**Macaca mulatta UBE2D1 CDGSH iron-sulfur domain-containing protein 1**

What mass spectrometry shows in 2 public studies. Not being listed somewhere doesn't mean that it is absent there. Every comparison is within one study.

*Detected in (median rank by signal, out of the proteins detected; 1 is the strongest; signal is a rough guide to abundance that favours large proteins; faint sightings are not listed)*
• hippocampus | rank 300 of 5800 (1 study)
• hypothalamus | rank 350 of 6100 (1 study)
• frontal pole | rank 470 of 6000 (1 study)
• supramarginal gyrus | rank 480 of 6200 (1 study)
• superior temporal gyrus | rank 480 of 6000 (1 study)
• dorsolateral prefrontal cortex | rank 220 of 1100 (1 study)
• pancreas | rank 600 of 5300 (1 study)
• primary visual cortex | rank 300 of 1200 (1 study)
• entorhinal cortex | rank 320 of 1300 (1 study)
• heart | rank 520 of 3300 (1 study)
• skeletal muscle | rank 410 of 2000 (1 study)
• kidney | rank 740 of 5900 (1 study)
• thyroid gland | rank 920 of 5000 (1 study)
• pituitary gland | rank 1100 of 7200 (1 study)
• adrenal gland | rank 1100 of 7100 (1 study)
• duodenum | rank 1100 of 5900 (1 study)
• liver | rank 1100 of 4900 (1 study)
• ileocecum | rank 1400 of 5300 (1 study)
• cecum | rank 1600 of 6500 (1 study)
• thymus | rank 1700 of 6800 (1 study)
• fallopian tube | rank 1700 of 6400 (1 study)
• lung | rank 1800 of 6200 (1 study)
• stomach | rank 1900 of 6600 (1 study)
• uterus | rank 1900 of 4800 (1 study)
• ovary | rank 1900 of 4400 (1 study)
• facial skin | rank 1700 of 3400 (1 study)
• femoral vein | rank 1700 of 3300 (1 study)
• femoral artery | rank 1800 of 3500 (1 study)
• spleen | rank 2500 of 6400 (1 study)
• aortic arch | rank 2300 of 4800 (1 study)
• carotid artery | rank 2500 of 4500 (1 study)